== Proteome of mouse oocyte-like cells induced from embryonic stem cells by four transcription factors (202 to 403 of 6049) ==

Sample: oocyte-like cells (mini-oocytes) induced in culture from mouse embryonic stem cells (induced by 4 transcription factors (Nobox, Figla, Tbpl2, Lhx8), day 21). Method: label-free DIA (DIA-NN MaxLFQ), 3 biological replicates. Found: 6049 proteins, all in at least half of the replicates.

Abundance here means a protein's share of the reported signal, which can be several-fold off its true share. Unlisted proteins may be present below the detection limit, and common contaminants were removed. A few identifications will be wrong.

• Glrx – Glutaredoxin-1 [0.081%]
• Rpl26 – Large ribosomal subunit protein uL24 [0.081%]
• Stat3 – Signal transducer and activator of transcription 3 [0.081%]
• Lsm3 – U6 snRNA-associated Sm-like protein LSm3 [0.08%]
• Pfdn4 – Prefoldin subunit 4 [0.08%]
• Cs – Citrate synthase, mitochondrial [0.08%]
• Hsd17b4 – Peroxisomal multifunctional enzyme type 2 [0.079%]
• Apoo – MICOS complex subunit Mic26 [0.079%]
• Eef1a1 – Elongation factor 1-alpha 1 [0.079%]
• Rpl23 – Large ribosomal subunit protein uL14 [0.078%]
• Galm – Galactose mutarotase [0.077%]
• Grsf1 – G-rich sequence factor 1 [0.077%]
• Rps12 – Small ribosomal subunit protein eS12 [0.077%]
• Aifm1 – Apoptosis-inducing factor 1, mitochondrial [0.077%]
• Mif – Macrophage migration inhibitory factor [0.077%]
• Ak2 – Adenylate kinase 2, mitochondrial [0.077%]
• Rab21 – Ras-related protein Rab-21 [0.076%]
• Psmd6 – 26S proteasome non-ATPase regulatory subunit 6 [0.076%]
• Dnajc7 – DnaJ homolog subfamily C member 7 [0.076%]
• Usp5 – Ubiquitin carboxyl-terminal hydrolase 5 [0.075%]
• Lsm2 – U6 snRNA-associated Sm-like protein LSm2 [0.075%]
• Fbxw24 – F-box and WD-40 domain protein 24 [0.075%]
• Rbbp7 – Retinoblastoma binding protein 7, chromatin remodeling factor [0.074%]
• Etfb – Electron transfer flavoprotein subunit beta [0.074%]
• Fh – Fumarate hydratase, mitochondrial [0.074%]
• Psmc5 – 26S proteasome regulatory subunit 8 [0.073%]
• Rps4x – Small ribosomal subunit protein eS4 [0.073%]
• Phgdh – D-3-phosphoglycerate dehydrogenase [0.073%]
• Cox5b – Cytochrome c oxidase subunit 5B, mitochondrial [0.073%]
• Eif5 – Eukaryotic translation initiation factor 5 [0.072%]
• Ythdf2 – YTH domain-containing family protein 2 [0.072%]
• Ganab – Neutral alpha-glucosidase AB [0.072%]
• Nsf – Vesicle-fusing ATPase [0.072%]
• Mdh1 – Malate dehydrogenase, cytoplasmic [0.071%]
• Fubp1 – Far upstream element-binding protein 1 [0.071%]
• Nap1l4 – Nucleosome assembly protein 1-like 4 [0.071%]
• Spcs3 – Signal peptidase complex subunit 3 [0.07%]
• Arcn1 – Coatomer subunit delta [0.07%]
• Micu2 – Calcium uptake protein 2, mitochondrial [0.069%]
• Pls1 – Plastin-1 [0.069%]
• Usp7 – Ubiquitin carboxyl-terminal hydrolase 7 [0.069%]
• Myh9 – Myosin-9 [0.069%]
• Etf1 – Eukaryotic peptide chain release factor subunit 1 [0.068%]
• Rpl38 – Large ribosomal subunit protein eL38 [0.068%]
• Eprs1 – Bifunctional glutamate/proline--tRNA ligase [0.067%]
• Rps2 – Small ribosomal subunit protein uS5 [0.067%]
• Rps6 – Small ribosomal subunit protein eS6 [0.067%]
• Prkaca – cAMP-dependent protein kinase catalytic subunit alpha [0.065%]
• Sdha – Succinate dehydrogenase [ubiquinone] flavoprotein subunit, mitochondrial [0.065%]
• Tardbp – TAR DNA-binding protein 43 [0.065%]
• Lsm6 – U6 snRNA-associated Sm-like protein LSm6 [0.065%]
• Myo5b – Unconventional myosin-Vb [0.064%]
• Prpf8 – Pre-mRNA-processing-splicing factor 8 [0.064%]
• Rab3d – Ras-related protein Rab-3D [0.064%]
• Vdac1 – Non-selective voltage-gated ion channel VDAC1 [0.064%]
• Marchf5 – E3 ubiquitin-protein ligase MARCHF5 [0.064%]
• Prkacb – cAMP-dependent protein kinase catalytic subunit beta [0.063%]
• Psmc1 – 26S proteasome regulatory subunit 4 [0.063%]
• Aldh5a1 – Succinate-semialdehyde dehydrogenase, mitochondrial [0.063%]
• Nexn – Nexilin [0.063%]
• Eif3j1 – Eukaryotic translation initiation factor 3 subunit J-A [0.062%]
• Ggct – Gamma-glutamylcyclotransferase [0.062%]
• Pdha1 – Pyruvate dehydrogenase E1 component subunit alpha, somatic form, mitochondrial [0.062%]
• Mark2 – Serine/threonine-protein kinase MARK2 [0.062%]
• Fus – RNA-binding protein FUS [0.062%]
• Erlin2 – Erlin-2 [0.062%]
• Prdx2 – Peroxiredoxin-2 [0.062%]
• Lancl1 – Glutathione S-transferase LANCL1 [0.061%]
• Dad1 – Dolichyl-diphosphooligosaccharide--protein glycosyltransferase subunit DAD1 [0.061%]
• Pdcd5 – Programmed cell death protein 5 [0.061%]
• Gdi1 – Rab GDP dissociation inhibitor alpha [0.061%]
• Psap – Prosaposin [0.061%]
• Tomm34 – Mitochondrial import receptor subunit TOM34 [0.061%]
• Ddx3x – ATP-dependent RNA helicase DDX3X [0.061%]
• Vps29 – Vacuolar protein sorting-associated protein 29 [0.06%]
• Hyou1 – Hypoxia up-regulated protein 1 [0.06%]
• Paox – Peroxisomal N(1)-acetyl-spermine/spermidine oxidase [0.06%]
• Naa50 – N-alpha-acetyltransferase 50 [0.06%]
• Pfdn5 – Prefoldin subunit 5 [0.06%]
• Elob – Elongin-B [0.059%]
• Ppp2r1a – Serine/threonine-protein phosphatase 2A 65 kDa regulatory subunit A alpha isoform [0.059%]
• Rps27a – Ubiquitin-ribosomal protein eS31 fusion protein [0.059%]
• Ddost – Dolichyl-diphosphooligosaccharide--protein glycosyltransferase 48 kDa subunit [0.059%]
• Fkbp4 – Peptidyl-prolyl cis-trans isomerase FKBP4 [0.058%]
• Psmd2 – 26S proteasome non-ATPase regulatory subunit 2 [0.058%]
• Kpna2 – Importin subunit alpha-1 [0.058%]
• Eef2 – Elongation factor 2 [0.058%]
• Nucb1 – Nucleobindin-1 [0.058%]
• Parp1 – Poly [ADP-ribose] polymerase [0.057%]
• Hadhb – Trifunctional enzyme subunit beta, mitochondrial [0.057%]
• Ddx1 – ATP-dependent RNA helicase DDX1 [0.057%]
• Pabpc4 – Polyadenylate-binding protein [0.057%]
• Htra2 – Serine protease HTRA2, mitochondrial [0.057%]
• Vps4a – Vacuolar protein sorting-associated protein 4A [0.057%]
• Adk – Adenosine kinase [0.056%]
• Krt8 – Keratin, type II cytoskeletal 8 [0.056%]
• Lrrc47 – Leucine-rich repeat-containing protein 47 [0.056%]
• Atp1a1 – Sodium/potassium-transporting ATPase subunit alpha-1 [0.056%]
• Ppid – Peptidyl-prolyl cis-trans isomerase D [0.056%]
• Ptgfrn – Prostaglandin F2 receptor negative regulator [0.056%]
• Kit – Mast/stem cell growth factor receptor Kit [0.055%]
• Ndufs1 – NADH-ubiquinone oxidoreductase 75 kDa subunit, mitochondrial [0.055%]
• Dnaja4 – DnaJ homolog subfamily A member 4 [0.054%]
• Aldh9a1 – 4-trimethylaminobutyraldehyde dehydrogenase [0.054%]
• Vcl – Vinculin [0.054%]
• Dnaja3 – DnaJ homolog subfamily A member 3, mitochondrial [0.054%]
• Mgst3 – Glutathione S-transferase 3, mitochondrial [0.053%]
• Afdn – Afadin [0.053%]
• Ktn1 – Kinectin [0.053%]
• Macroh2a1 – Core histone macro-H2A.1 [0.053%]
• Etfa – Electron transfer flavoprotein subunit alpha, mitochondrial [0.053%]
• Pdxdc1 – Pyridoxal-dependent decarboxylase domain-containing protein 1 [0.053%]
• Clic4 – Chloride intracellular channel protein 4 [0.053%]
• Srp9 – Signal recognition particle 9 kDa protein [0.053%]
• Nufip2 – FMR1-interacting protein NUFIP2 [0.052%]
• Huwe1 – E3 ubiquitin-protein ligase HUWE1 [0.052%]
• Upf1 – Regulator of nonsense transcripts 1 [0.052%]
• Rab1b – small monomeric GTPase [0.052%]
• Psmc3 – 26S proteasome regulatory subunit 6A [0.052%]
• Bcap31 – B-cell receptor-associated protein 31 [0.052%]
• Lamtor1 – Ragulator complex protein LAMTOR1 [0.051%]
• Hadh – Hydroxyacyl-coenzyme A dehydrogenase, mitochondrial [0.051%]
• Cse1l – Exportin-2 [0.051%]
• Decr1 – 2,4-dienoyl-CoA reductase [(3E)-enoyl-CoA-producing], mitochondrial [0.051%]
• Elavl1 – ELAV-like protein 1 [0.051%]
• Sec22b – SEC22 homolog B, vesicle trafficking protein [0.05%]
• Rack1 – Small ribosomal subunit protein RACK1 [0.05%]
• Get3 – ATPase GET3 [0.05%]
• Immt – MICOS complex subunit Mic60 [0.05%]
• Acot7 – Cytosolic acyl coenzyme A thioester hydrolase [0.05%]
• Ndufv2 – NADH dehydrogenase [ubiquinone] flavoprotein 2, mitochondrial [0.05%]
• Eloc – Elongin-C [0.05%]
• Plcg2 – 1-phosphatidylinositol 4,5-bisphosphate phosphodiesterase gamma-2 [0.049%]
• Dnm1l – Dynamin-1-like protein [0.049%]
• RTRAF – RNA transcription, translation and transport factor protein [0.049%]
• Psmd7 – 26S proteasome non-ATPase regulatory subunit 7 [0.049%]
• Dnaja2 – DnaJ homolog subfamily A member 2 [0.049%]
• Tbcd – Tubulin-specific chaperone D [0.049%]
• Ogdhl – 2-oxoglutarate dehydrogenase-like, mitochondrial [0.049%]
• Gstt2 – Glutathione S-transferase theta-2 [0.049%]
• Manf – Mesencephalic astrocyte-derived neurotrophic factor [0.048%]
• Gbe1 – 1,4-alpha-glucan-branching enzyme [0.048%]
• Rab6a – Ras-related protein Rab-6A [0.048%]
• Ddt – D-dopachrome decarboxylase [0.048%]
• Idh1 – Isocitrate dehydrogenase [NADP] cytoplasmic [0.048%]
• Hnrnpu – Heterogeneous nuclear ribonucleoprotein U [0.048%]
• Puf60 – Poly(U)-binding-splicing factor PUF60 [0.048%]
• Cacybp – Calcyclin-binding protein [0.048%]
• Arl3 – ADP-ribosylation factor-like protein 3 [0.047%]
• Rars1 – Arginine--tRNA ligase, cytoplasmic [0.047%]
• Vdac3 – Non-selective voltage-gated ion channel VDAC3 [0.047%]
• Rps18 – Small ribosomal subunit protein uS13 [0.047%]
• H2ac4/H2ac6/H2ac7/… – Histone H2A type 1-B [0.047%]
• Ethe1 – Persulfide dioxygenase ETHE1, mitochondrial [0.047%]
• Rpn2 – Dolichyl-diphosphooligosaccharide--protein glycosyltransferase subunit 2 [0.046%]
• Dop1a – Protein DOP1A [0.046%]
• Rmdn3 – Regulator of microtubule dynamics protein 3 [0.046%]
• Fmnl2 – Formin-like 2 [0.046%]
• Psmd5 – 26S proteasome non-ATPase regulatory subunit 5 [0.046%]
• Tpt1 – Translationally-controlled tumor protein [0.046%]
• Aars1 – Alanine--tRNA ligase, cytoplasmic [0.046%]
• Qars1 – Glutamine--tRNA ligase [0.045%]
• Iars1 – Isoleucine--tRNA ligase, cytoplasmic [0.045%]
• Rpl6 – Large ribosomal subunit protein eL6 [0.045%]
• Mien1 – Migration and invasion enhancer 1 [0.045%]
• Acot9 – Acyl-coenzyme A thioesterase 9, mitochondrial [0.045%]
• G6pdx – Glucose-6-phosphate 1-dehydrogenase X [0.045%]
• Smad2 – Mothers against decapentaplegic homolog 2 [0.045%]
• Cdv3 – Protein CDV3 [0.045%]
• Vps26a – Vacuolar protein sorting-associated protein 26A [0.045%]
• Rpl10a – Large ribosomal subunit protein uL1 [0.045%]
• Tufm – Elongation factor Tu, mitochondrial [0.045%]
• Cops6 – COP9 signalosome complex subunit 6 [0.044%]
• H1-2/H1-3 – Histone H1.2 [0.044%]
• Npm2 – Nucleoplasmin-2 [0.044%]
• Rps25 – Small ribosomal subunit protein eS25 [0.044%]
• Nup93 – Nuclear pore complex protein Nup93 [0.044%]
• Ddx19a – ATP-dependent RNA helicase DDX19A [0.044%]
• Pdia4 – Protein disulfide-isomerase A4 [0.044%]
• Actr2 – Actin-related protein 2 [0.043%]
• Vamp7 – Vesicle-associated membrane protein 7 [0.043%]
• Rufy1 – RUN and FYVE domain-containing protein 1 [0.043%]
• Psmc6 – 26S proteasome regulatory subunit 10B [0.043%]
• Atad1 – Outer mitochondrial transmembrane helix translocase [0.043%]
• Aaas – Aladin [0.043%]
• Pfas – Phosphoribosylformylglycinamidine synthase [0.043%]
• Atp6v1f – V-type proton ATPase subunit F [0.043%]
• Atp6v1a – V-type proton ATPase catalytic subunit A [0.042%]
• Tpp2 – Tripeptidyl-peptidase 2 [0.042%]
• Shmt2 – Serine hydroxymethyltransferase, mitochondrial [0.042%]
• Acot2 – Acyl-coenzyme A thioesterase 2, mitochondrial [0.042%]
• Ybx3 – Y-box-binding protein 3 [0.042%]
• Ano10 – Anoctamin-10 [0.042%]
• Fbxw19 – F-box and WD-40 domain protein 19 [0.041%]
• Myl12a – Myosin, light chain 12A, regulatory, non-sarcomeric [0.041%]
• Lcp1 – Plastin-2 [0.041%]
• Ddx5 – Probable ATP-dependent RNA helicase DDX5 [0.041%]
• Wars1 – Tryptophan--tRNA ligase, cytoplasmic [0.041%]
• Ahcy – Adenosylhomocysteinase [0.041%]
• Atp6v0d1 – V-type proton ATPase subunit d 1 [0.041%]
• Eif2s2 – Eukaryotic translation initiation factor 2 subunit 2 [0.041%]
• Scfd1 – Sec1 family domain-containing protein 1 [0.041%]